**Equus caballus CHMP2B (charged multivesicular body protein 2B) [ENSECAP00000008301]**

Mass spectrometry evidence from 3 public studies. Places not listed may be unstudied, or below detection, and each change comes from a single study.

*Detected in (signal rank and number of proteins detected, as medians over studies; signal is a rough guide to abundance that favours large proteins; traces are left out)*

• superficial digital flexor tendon: #2200 of 4600 (1 study)
• right ventricle: #2200 of 4600 (1 study)
• left ventricle: #2200 of 4500 (1 study)
• left atrium: #2400 of 4500 (1 study)
• right atrium: #2500 of 4800 (1 study)
• myofibroblasts: #2100 of 3200 (1 study)